## Proximity partners of TurboID-TTC5 in human HEK293 cells compared with untagged cells

TTC5 is a ribosome-binding factor that recognizes nascent tubulin chains as they emerge from the ribosome and is needed for cells to degrade tubulin mRNAs when free tubulin is in excess. Here TTC5 was fused to the biotin ligase TurboID and expressed in TTC5-knockout Flp-In T-REx HEK293 cells, which were given biotin after a DMSO mock treatment. Biotinylated proteins were captured on streptavidin beads and compared with pull-downs from parental cells lacking the fusion, which mark background binders.

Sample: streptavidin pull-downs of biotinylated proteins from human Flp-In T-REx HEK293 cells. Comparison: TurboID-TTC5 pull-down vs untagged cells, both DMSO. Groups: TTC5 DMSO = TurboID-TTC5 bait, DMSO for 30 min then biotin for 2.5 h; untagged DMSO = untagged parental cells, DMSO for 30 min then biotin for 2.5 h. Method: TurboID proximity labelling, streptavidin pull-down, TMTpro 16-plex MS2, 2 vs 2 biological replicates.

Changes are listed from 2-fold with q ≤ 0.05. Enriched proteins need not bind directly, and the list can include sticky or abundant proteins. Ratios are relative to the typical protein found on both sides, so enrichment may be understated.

Of 1537 proteins tested, 62 were enriched.

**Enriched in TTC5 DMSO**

| gene | description | fold | consistent replicates |
| --- | --- | --- | --- |
| STK4 | Serine/threonine-protein kinase 4 | 7.2x | 2/2 |
| FKBP15 | FK506-binding protein 15 | 5.9x | 2/2 |
| PPP6R1 | Serine/threonine-protein phosphatase 6 regulatory subunit 1 | 5.3x | 2/2 |
| NUCKS1 | Nuclear ubiquitous casein and cyclin-dependent kinase substrate 1 | 4.1x | 2/2 |
| CNN3 | Calponin-3 | 3.5x | 2/2 |
| PSMD1 | 26S proteasome non-ATPase regulatory subunit 1 | 3.4x | 2/2 |
| SLAIN1 | SLAIN motif-containing protein 1 | 3.4x | 2/2 |
| TCEAL4 | Transcription elongation factor A protein-like 4 | 3.3x | 2/2 |
| PIH1D1 | PIH1 domain-containing protein 1 | 3.2x | 2/2 |
| SAFB | Scaffold attachment factor B1 | 3.2x | 2/2 |
| TUBA1A/TUBA3D/TUBA3C/… | Tubulin alpha-1A chain | 3.1x | 2/2 |
| SCAPER | S phase cyclin A-associated protein in the endoplasmic reticulum | 2.9x | 2/2 |
| RDX | Radixin | 2.9x | 2/2 |
| RANBP1 | Ran-specific GTPase-activating protein | 2.9x | 2/2 |
| CEP295 | Centrosomal protein of 295 kDa | 2.8x | 2/2 |
| CFAP298 | Cilia- and flagella-associated protein 298 | 2.8x | 2/2 |
| TTC5 | Tetratricopeptide repeat protein 5 | 2.8x | 2/2 |
| DDX11 | ATP-dependent DNA helicase DDX11 | 2.7x | 2/2 |
| SAFB2 | Scaffold attachment factor B2 | 2.7x | 2/2 |
| EIF4G1 | Eukaryotic translation initiation factor 4 gamma 1 | 2.7x | 2/2 |
| AVEN | Cell death regulator Aven | 2.7x | 2/2 |
| ROCK2 | Rho-associated protein kinase 2 | 2.5x | 2/2 |
| CCT8 | T-complex protein 1 subunit theta | 2.5x | 2/2 |
| MAGED2 | Melanoma-associated antigen D2 | 2.5x | 2/2 |
| KIAA1143 | Uncharacterized protein KIAA1143 | 2.5x | 2/2 |
| TMF1 | TATA element modulatory factor | 2.5x | 2/2 |
| TUBB | Tubulin beta chain | 2.4x | 2/2 |
| MTF1 | Metal regulatory transcription factor 1 | 2.4x | 2/2 |
| WNK2 | Serine/threonine-protein kinase WNK2 | 2.4x | 2/2 |
| CCDC43 | Coiled-coil domain-containing protein 43 | 2.4x | 2/2 |
| CASP3 | Caspase-3 | 2.4x | 2/2 |
| EIF3G | Eukaryotic translation initiation factor 3 subunit G | 2.4x | 2/2 |
| PHF21A | PHD finger protein 21A | 2.4x | 2/2 |
| FGD6 | FYVE, RhoGEF and PH domain-containing protein 6 | 2.3x | 2/2 |
| FIGNL1 | Fidgetin-like protein 1 | 2.3x | 2/2 |
| PFDN2 | Prefoldin subunit 2 | 2.3x | 2/2 |
| ELF2 | ETS-related transcription factor Elf-2 | 2.3x | 2/2 |
| WDHD1 | WD repeat and HMG-box DNA-binding protein 1 | 2.3x | 2/2 |
| KIF13B | Kinesin-like protein KIF13B | 2.3x | 2/2 |
| SERBP1 | SERPINE1 mRNA-binding protein 1 | 2.2x | 2/2 |
| PDAP1 | 28 kDa heat- and acid-stable phosphoprotein | 2.2x | 2/2 |
| ZNF609 | Zinc finger protein 609 | 2.2x | 2/2 |
| SPAG9 | C-Jun-amino-terminal kinase-interacting protein 4 | 2.2x | 2/2 |
| MED1 | Mediator of RNA polymerase II transcription subunit 1 | 2.2x | 2/2 |
| PXN | Paxillin | 2.2x | 2/2 |
| TUBB2A | Tubulin beta-2A chain | 2.2x | 2/2 |
| PROSER2 | Proline and serine-rich protein 2 | 2.2x | 2/2 |
| CD2AP | CD2-associated protein | 2.1x | 2/2 |
| EZR | Ezrin | 2.1x | 2/2 |
| IFIT5 | Interferon-induced protein with tetratricopeptide repeats 5 | 2.1x | 2/2 |
| TUBB4B | Tubulin beta-4B chain | 2.1x | 2/2 |
| NACA | Nascent polypeptide-associated complex subunit alpha, muscle-specific form | 2.1x | 2/2 |
| DYNC1LI2 | Cytoplasmic dynein 1 light intermediate chain 2 | 2.1x | 2/2 |
| NOSIP | Nitric oxide synthase-interacting protein | 2.1x | 2/2 |
| URI1 | Unconventional prefoldin RPB5 interactor 1 | 2.1x | 2/2 |
| AKAP12 | A-kinase anchor protein 12 | 2.1x | 2/2 |
| NFRKB | Nuclear factor related to kappa-B-binding protein | 2x | 2/2 |
| BAG3 | BAG family molecular chaperone regulator 3 | 2x | 2/2 |
| MAP1B | Microtubule-associated protein 1B | 2x | 2/2 |
| DEPDC7 | DEP domain-containing protein 7 | 2x | 2/2 |
| GTSE1 | G2 and S phase-expressed protein 1 | 2x | 2/2 |

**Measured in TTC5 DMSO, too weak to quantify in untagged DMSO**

| gene | protein | replicates detected |
| --- | --- | --- |
| MAP3K7 | Mitogen-activated protein kinase kinase kinase 7 | 2/2 |

SCAPER, the adaptor that links TTC5 to mRNA decay, is enriched alongside the bait, and so are several tubulin chains, which fits TTC5 sitting on tubulin-synthesizing ribosomes. Proximity labelling marks neighbours within a short radius, so enriched proteins need not bind TTC5 directly.